Mouse embryonic stem cells three days after withdrawal of the GSK3 inhibitor from 2iL, versus 2iL

Mouse E14Tg2a embryonic stem cells from 2iL culture were maintained for three days in serum-free medium with PD0325901 and LIF but without the GSK3 inhibitor CHIR99021, and compared with cells kept in 2iL. Without CHIR99021, GSK3 becomes active again and β-catenin signalling declines, while MEK remains inhibited.

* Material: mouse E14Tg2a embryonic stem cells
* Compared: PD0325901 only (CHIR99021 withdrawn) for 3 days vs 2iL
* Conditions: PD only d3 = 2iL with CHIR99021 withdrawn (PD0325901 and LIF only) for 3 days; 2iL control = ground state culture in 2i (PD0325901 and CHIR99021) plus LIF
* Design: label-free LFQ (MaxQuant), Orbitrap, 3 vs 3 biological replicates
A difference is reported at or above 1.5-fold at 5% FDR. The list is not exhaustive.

Of 4046 proteins tested, 130 were higher and 61 lower in “PD only d3” than in “2iL control”.

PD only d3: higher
Podxl (Podocalyxin): 4.7×, 3/3 agree, q=0.0002; Scarb2 (Lysosome membrane protein 2): 4.3×, 3/3 agree, q=0.001; Anxa8 (Annexin A8): 4.2×, 3/3 agree, q=0.002; Arid1b: 3.9×, 2/2 agree, q=0.002; Anxa2 (Annexin A2): 3.8×, 3/3 agree, q=0.0002; Slc16a3 (Monocarboxylate transporter 4): 3.5×, 3/3 agree, q=0.0007; Susd2 (Sushi domain-containing protein 2): 3.5×, 3/3 agree, q=0.02; Rhox9 (Homeobox protein GPBOX): 3.5×, 3/3 agree, q=0.0009; Ctnnal1 (Alpha-catulin): 3.3×, 3/3 agree, q=0.001; Dnmt3l (DNA (cytosine-5)-methyltransferase 3-like): 3.2×, 3/3 agree, q=0.0002; Col18a1 (Collagen alpha-1(XVIII) chain): 3.2×, 3/3 agree, q=0.001; Fbxl20 (F-box/LRR-repeat protein 20): 3.1×, 2/2 agree, q=0.02; Pm20d1 (N-fatty-acyl-amino acid synthase/hydrolase PM20D1): 2.8×, 3/3 agree, q=0.006; Crabp2 (Cellular retinoic acid-binding protein 2): 2.8×, 3/3 agree, q=0.0005; Emb (Embigin): 2.6×, 3/3 agree, q=0.002; Ca2 (Carbonic anhydrase 2): 2.6×, 3/3 agree, q=0.0007; Flot1 (Flotillin-1): 2.5×, 3/3 agree, q=0.004; Rap1a (Ras-related protein Rap-1A): 2.5×, 2/2 agree, q=0.03; Ncam1 (Neural cell adhesion molecule 1): 2.5×, 3/3 agree, q=0.001; Mettl27 (Methyltransferase like 27): 2.5×, 3/3 agree, q=0.003; Ireb2 (Iron-responsive element-binding protein 2): 2.5×, 3/3 agree, q=0.002; Gpd1l (Glycerol-3-phosphate dehydrogenase 1-like protein): 2.4×, 3/3 agree, q=0.001; Peg10 (Retrotransposon-derived protein PEG10): 2.3×, 3/3 agree, q=0.005; Dnmt3a (DNA (cytosine-5)-methyltransferase 3A): 2.3×, 3/3 agree, q=0.001; Pycr1 (Pyrroline-5-carboxylate reductase 1, mitochondrial): 2.2×, 3/3 agree, q=0.001; Mfge8 (Lactadherin): 2.2×, 3/3 agree, q=0.0007.
Tpm1 (Tropomyosin 1, alpha): 2.2×, 3/3 agree, q=0.0008; Cpt2 (Carnitine O-palmitoyltransferase 2, mitochondrial): 2.1×, 3/3 agree, q=0.04; Sorbs1 (Sorbin and SH3 domain-containing protein 1): 2.1×, 3/3 agree, q=0.02; Plod2 (Procollagen-lysine,2-oxoglutarate 5-dioxygenase 2): 2.1×, 3/3 agree, q=0.02; Dcxr (L-xylulose reductase): 2.1×, 2/2 agree, q=0.03; Ahcyl2 (Putative adenosylhomocysteinase 3): 2.1×, 2/2 agree, q=0.04; Glipr2 (Golgi-associated plant pathogenesis-related protein 1): 2.1×, 3/3 agree, q=0.001; Pdcd4 (Programmed cell death protein 4): 2×, 3/3 agree, q=0.001; Stat2 (Signal transducer and activator of transcription 2): 2×, 3/3 agree, q=0.01; Lrp2 (Low-density lipoprotein receptor-related protein 2): 2×, 3/3 agree, q=0.007; Epcam (Epithelial cell adhesion molecule): 2×, 3/3 agree, q=0.01; Dsp (Desmoplakin): 2×, 3/3 agree, q=0.002; Crmp1 (Dihydropyrimidinase-related protein 1): 1.9×, 3/3 agree, q=0.0005; Nipsnap2 (Protein NipSnap homolog 2): 1.9×, 3/3 agree, q=0.004; Gnas (Guanine nucleotide-binding protein G(s) subunit alpha isoforms XLas): 1.9×, 3/3 agree, q=0.005; N4bp2 (NEDD4-binding protein 2-like 2): 1.9×, 3/3 agree, q=0.02; Dnmt3b (DNA (cytosine-5)-methyltransferase 3B): 1.9×, 3/3 agree, q=0.007; Basp1 (Brain acid soluble protein 1): 1.9×, 3/3 agree, q=0.002; Pdk1 ([Pyruvate dehydrogenase (acetyl-transferring)] kinase isozyme 1, mitochondrial): 1.9×, 3/3 agree, q=0.009; Flot2 (Flotillin-2): 1.9×, 3/3 agree, q=0.03; Fam118a (Protein FAM118A): 1.9×, 3/3 agree, q=0.02; Ankrd13a (Ankyrin repeat domain-containing protein 13A): 1.9×, 2/2 agree, q=0.03; Aldoc (Fructose-bisphosphate aldolase C): 1.9×, 3/3 agree, q=0.02; Peg3 (Paternally-expressed gene 3 protein): 1.9×, 3/3 agree, q=0.004; Slc7a6 (Y+L amino acid transporter 2): 1.9×, 3/3 agree, q=0.04; Znf516 (Zinc finger protein 516): 1.9×, 3/3 agree, q=0.01.
Rdh11 (Retinol dehydrogenase 11): 1.9×, 3/3 agree, q=0.003; Dglucy (D-glutamate cyclase, mitochondrial): 1.8×, 3/3 agree, q=0.02; Slc2a1 (Solute carrier family 2, facilitated glucose transporter member 1): 1.8×, 3/3 agree, q=0.0008; Apaf1 (Apoptotic protease-activating factor 1): 1.8×, 3/3 agree, q=0.01; Rbpms (RNA-binding protein with multiple splicing): 1.8×, 3/3 agree, q=0.01; Ghitm (Growth hormone-inducible transmembrane protein): 1.8×, 3/3 agree, q=0.005; Wwc2 (Protein WWC2): 1.8×, 3/3 agree, q=0.008; Kdm4c (Lysine-specific demethylase 4C): 1.8×, 3/3 agree, q=0.008; Chmp2b (Charged multivesicular body protein 2b): 1.8×, 3/3 agree, q=0.03; Gpa33 (Cell surface A33 antigen): 1.8×, 3/3 agree, q=0.02; Anxa5 (Annexin A5): 1.8×, 3/3 agree, q=0.01; Plekha2 (Pleckstrin homology domain-containing family A member 2): 1.8×, 3/3 agree, q=0.005; Pecr (Peroxisomal trans-2-enoyl-CoA reductase): 1.7×, 3/3 agree, q=0.01; Lamb1 (Laminin subunit beta-1): 1.7×, 3/3 agree, q=0.02; Palm3 (Paralemmin-3): 1.7×, 3/3 agree, q=0.02; Apool (MICOS complex subunit Mic27): 1.7×, 3/3 agree, q=0.03; Scrn2 (Secernin-2): 1.7×, 3/3 agree, q=0.02; Marcks (Myristoylated alanine-rich C-kinase substrate): 1.7×, 3/3 agree, q=0.01; Utrn (Utrophin): 1.7×, 3/3 agree, q=0.003; Pck2 (Phosphoenolpyruvate carboxykinase [GTP], mitochondrial): 1.7×, 3/3 agree, q=0.002; Ptpn1 (Tyrosine-protein phosphatase non-receptor type 1): 1.7×, 3/3 agree, q=0.009; Cast (Calpastatin): 1.7×, 3/3 agree, q=0.007; Cox15 (Heme A synthase COX15): 1.7×, 3/3 agree, q=0.02; B4galnt3 (Beta-1,4-N-acetylgalactosaminyltransferase 3): 1.7×, 3/3 agree, q=0.02; Plod1 (Procollagen-lysine,2-oxoglutarate 5-dioxygenase 1): 1.7×, 3/3 agree, q=0.04; Nme4 (Nucleoside diphosphate kinase, mitochondrial): 1.7×, 3/3 agree, q=0.04.
Pfkl (ATP-dependent 6-phosphofructokinase, liver type): 1.7×, 3/3 agree, q=0.0006; Ina (Alpha-internexin): 1.7×, 3/3 agree, q=0.007; Uchl1 (Ubiquitin carboxyl-terminal hydrolase isozyme L1): 1.7×, 3/3 agree, q=0.002; Igfbp2 (Insulin-like growth factor-binding protein 2): 1.7×, 3/3 agree, q=0.003; Znf568 (Zinc finger protein 568): 1.7×, 3/3 agree, q=0.05; Lama5 (Laminin subunit alpha-5): 1.6×, 3/3 agree, q=0.03; Septin8 (Septin-8): 1.6×, 3/3 agree, q=0.04; Itga6 (Integrin alpha-6): 1.6×, 3/3 agree, q=0.001; P3h1 (Prolyl 3-hydroxylase 1): 1.6×, 3/3 agree, q=0.008; Mvp (Major vault protein): 1.6×, 3/3 agree, q=0.0007; Anxa1 (Annexin A1): 1.6×, 3/3 agree, q=0.006; Hagh (Hydroxyacylglutathione hydrolase, mitochondrial): 1.6×, 3/3 agree, q=0.009; P4ha1 (Prolyl 4-hydroxylase subunit alpha-1): 1.6×, 3/3 agree, q=0.002; Eif4a2 (Eukaryotic initiation factor 4A-II): 1.6×, 3/3 agree, q=0.001; Ddah2 (Putative hydrolase DDAH2): 1.6×, 3/3 agree, q=0.02; Rala (Ras-related protein Ral-A): 1.6×, 3/3 agree, q=0.04; Clic1 (Chloride intracellular channel protein 1): 1.6×, 3/3 agree, q=0.002; Samhd1 (Deoxynucleoside triphosphate triphosphohydrolase SAMHD1): 1.6×, 3/3 agree, q=0.002; Msmo1 (Methylsterol monooxygenase 1): 1.6×, 3/3 agree, q=0.02; Myof (Myoferlin): 1.6×, 3/3 agree, q=0.0005; Cnn2 (Calponin-2): 1.6×, 3/3 agree, q=0.04; Ech1 (Delta(3,5)-Delta(2,4)-dienoyl-CoA isomerase, mitochondrial): 1.6×, 3/3 agree, q=0.02; Aldh6a1 (Methylmalonate-semialdehyde/malonate-semialdehyde dehydrogenase [acylating], mitochondrial): 1.6×, 3/3 agree, q=0.02; Rexo4 (RNA exonuclease 4): 1.6×, 3/3 agree, q=0.03; Acsf2 (Medium-chain acyl-CoA ligase ACSF2, mitochondrial): 1.6×, 3/3 agree, q=0.001; Pmvk (Phosphomevalonate kinase): 1.6×, 3/3 agree, q=0.02.
Csrp2 (Cysteine and glycine-rich protein 2): 1.6×, 3/3 agree, q=0.009; Man2b1 (Lysosomal alpha-mannosidase): 1.6×, 3/3 agree, q=0.03; Epb41l1 (Band 4.1-like protein 1): 1.6×, 3/3 agree, q=0.03; Usp28 (Ubiquitin carboxyl-terminal hydrolase 28): 1.6×, 3/3 agree, q=0.003; Sdf2l1 (Stromal cell-derived factor 2-like protein 1): 1.6×, 3/3 agree, q=0.007; Marchf5 (E3 ubiquitin-protein ligase MARCHF5): 1.5×, 3/3 agree, q=0.03; Acy3 (N-acyl-aromatic-L-amino acid amidohydrolase (carboxylate-forming)): 1.5×, 3/3 agree, q=0.05; Osbpl8 (Oxysterol-binding protein-related protein 8): 1.5×, 3/3 agree, q=0.007; Galk1 (Galactokinase): 1.5×, 3/3 agree, q=0.001; Hdac6 (Protein deacetylase HDAC6): 1.5×, 3/3 agree, q=0.004; Itgav (Integrin alpha-V): 1.5×, 3/3 agree, q=0.04; Utf1 (Undifferentiated embryonic cell transcription factor 1): 1.5×, 3/3 agree, q=0.004; Hpcal1 (Hippocalcin-like protein 1): 1.5×, 3/3 agree, q=0.007; Mogs (Mannosyl-oligosaccharide glucosidase): 1.5×, 3/3 agree, q=0.008; Gldc (Glycine dehydrogenase (decarboxylating), mitochondrial): 1.5×, 3/3 agree, q=0.0007; Macf1 (Actin cross-linking family 7): 1.5×, 3/3 agree, q=0.0007; Acss2 (Acetyl-coenzyme A synthetase, cytoplasmic): 1.5×, 3/3 agree, q=0.04; Ldha (L-lactate dehydrogenase A chain): 1.5×, 3/3 agree, q=0.006; Amdhd2 (N-acetylglucosamine-6-phosphate deacetylase): 1.5×, 3/3 agree, q=0.02; Mta3 (Metastasis-associated protein MTA3): 1.5×, 3/3 agree, q=0.02; Gm2a (Ganglioside GM2 activator): 1.5×, 3/3 agree, q=0.03; Nsf (Vesicle-fusing ATPase): 1.5×, 3/3 agree, q=0.0006; Ralb (Ras-related protein Ral-B): 1.5×, 3/3 agree, q=0.006; Hmmr (Hyaluronan mediated motility receptor): 1.5×, 3/3 agree, q=0.002; Pcyox1 (Prenylcysteine oxidase 1): 1.5×, 3/3 agree, q=0.03; Anxa6 (Annexin A6): 1.5×, 3/3 agree, q=0.0005.

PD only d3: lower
Ftl1 (Ferritin light chain 1): 5.8×, 3/3 agree, q=4e-05; Coq7 (NADPH-dependent 3-demethoxyubiquinone 3-hydroxylase, mitochondrial): 4.7×, 2/2 agree, q=0.002; Kit (Mast/stem cell growth factor receptor Kit): 3.5×, 2/2 agree, q=0.001; Ggt1 (Glutathione hydrolase 1 proenzyme): 3.2×, 3/3 agree, q=0.001; Gabarapl2 (Gamma-aminobutyric acid receptor-associated protein-like 2): 2.9×, 3/3 agree, q=0.0002; Calcoco2 (Calcium-binding and coiled-coil domain-containing protein 2): 2.8×, 3/3 agree, q=0.002; Oas1a (2'-5'-oligoadenylate synthase 1A): 2.7×, 3/3 agree, q=0.002; Odc1 (Ornithine decarboxylase): 2.6×, 3/3 agree, q=0.01; Tk1 (Thymidine kinase, cytosolic): 2.5×, 3/3 agree, q=0.0003; Dazl (Deleted in azoospermia-like): 2.5×, 3/3 agree, q=0.006; Tdrp (Testis development-related protein): 2.5×, 3/3 agree, q=0.001; Tet2 (Methylcytosine dioxygenase TET2): 2.4×, 3/3 agree, q=0.003; Gstp2 (Glutathione S-transferase P 2): 2.4×, 3/3 agree, q=0.002; Cobl (Protein cordon-bleu): 2.3×, 3/3 agree, q=0.008; Tdh (L-threonine 3-dehydrogenase, mitochondrial): 2.2×, 3/3 agree, q=0.0002; Dmgdh (Dimethylglycine dehydrogenase, mitochondrial): 2.2×, 3/3 agree, q=0.004; Wdr62 (WD repeat-containing protein 62): 2.2×, 3/3 agree, q=0.003; Aurkc (Aurora kinase C): 2.2×, 3/3 agree, q=0.006; Bdh1 (D-beta-hydroxybutyrate dehydrogenase, mitochondrial): 2.1×, 3/3 agree, q=0.0008; Ankrd10 (Ankyrin repeat domain-containing protein 10): 2.1×, 3/3 agree, q=0.01.
Tes (Testin): 2.1×, 3/3 agree, q=0.003; Taf10 (Transcription initiation factor TFIID subunit 10): 2×, 3/3 agree, q=0.03; Cox5b (Cytochrome c oxidase subunit 5B, mitochondrial): 2×, 3/3 agree, q=0.004; Cisd3 (CDGSH iron-sulfur domain-containing protein 3, mitochondrial): 2×, 3/3 agree, q=0.01; Rnf7 (RING-box protein 2): 2×, 3/3 agree, q=0.04; Ptgfrn (Prostaglandin F2 receptor negative regulator): 2×, 2/2 agree, q=0.02; Gstm3 (Glutathione S-transferase Mu 3): 1.9×, 3/3 agree, q=0.005; Gm17386: 1.9×, 3/3 agree, q=0.002; Sh3bp1 (SH3 domain-binding protein 1): 1.9×, 3/3 agree, q=0.01; Emc2 (ER membrane protein complex subunit 2): 1.9×, 2/2 agree, q=0.03; Smtnl2 (Smoothelin-like protein 2): 1.9×, 3/3 agree, q=0.003; Ckmt1 (Creatine kinase U-type, mitochondrial): 1.9×, 3/3 agree, q=0.02; Cox6b1 (Cytochrome c oxidase subunit 6B1): 1.9×, 3/3 agree, q=0.004; Mtco2 (Cytochrome c oxidase subunit 2): 1.9×, 3/3 agree, q=0.0009; Fblim1 (Filamin-binding LIM protein 1): 1.9×, 3/3 agree, q=0.006; Erf (ETS domain-containing transcription factor ERF): 1.9×, 2/2 agree, q=0.04; Flcn (Folliculin): 1.8×, 3/3 agree, q=0.03; Slfn9 (Schlafen family member 9): 1.7×, 3/3 agree, q=0.01; Ube2s (Ubiquitin-conjugating enzyme E2 S): 1.7×, 3/3 agree, q=0.002; Alpl (Alkaline phosphatase, tissue-nonspecific isozyme): 1.7×, 3/3 agree, q=0.0008.
Adat2 (tRNA-specific adenosine deaminase 2): 1.7×, 2/2 agree, q=0.04; Pnkd (Probable thioesterase PNKD): 1.7×, 3/3 agree, q=0.05; Renbp (N-acylglucosamine 2-epimerase): 1.7×, 3/3 agree, q=0.03; Ndufa4 (Cytochrome c oxidase subunit NDUFA4): 1.6×, 3/3 agree, q=0.002; Snip1 (Smad nuclear-interacting protein 1): 1.6×, 3/3 agree, q=0.04; Timm10b (Mitochondrial import inner membrane translocase subunit Tim10 B): 1.6×, 3/3 agree, q=0.03; Mkln1 (Muskelin): 1.6×, 3/3 agree, q=0.05; Ccdc22 (Coiled-coil domain-containing protein 22): 1.6×, 3/3 agree, q=0.02; Bcat1 (Branched-chain-amino-acid aminotransferase, cytosolic): 1.6×, 3/3 agree, q=0.001; Vim (Vimentin): 1.6×, 3/3 agree, q=0.0002; Tuba4a (Tubulin alpha-4A chain): 1.6×, 3/3 agree, q=0.002; Mat2a (S-adenosylmethionine synthase isoform type-2): 1.6×, 3/3 agree, q=0.0005; Use1 (Vesicle transport protein USE1): 1.6×, 3/3 agree, q=0.02; Mrpl55 (Large ribosomal subunit protein mL55): 1.6×, 3/3 agree, q=0.03; Grsf1 (G-rich sequence factor 1): 1.6×, 3/3 agree, q=0.01; Tmem167a (Protein kish-A): 1.6×, 3/3 agree, q=0.04; Cggbp1 (CGG triplet repeat-binding protein 1): 1.5×, 3/3 agree, q=0.01; Prrc2b (Protein PRRC2B): 1.5×, 3/3 agree, q=0.006; Rnf181 (E3 ubiquitin-protein ligase RNF181): 1.5×, 3/3 agree, q=0.02; Gcc2 (GRIP and coiled-coil domain-containing protein 2): 1.5×, 3/3 agree, q=0.003.
Naa40 (N-alpha-acetyltransferase 40): 1.5×, 3/3 agree, q=0.02.

Increases include podocalyxin, annexins A2 and A8, and DNMT3L. Ferritin light chain, KIT and the 5-methylcytosine dioxygenase TET2 decrease. Several of the same proteins also shift after MEK-inhibitor withdrawal, so they seem to need both inhibitors to stay at their 2iL levels.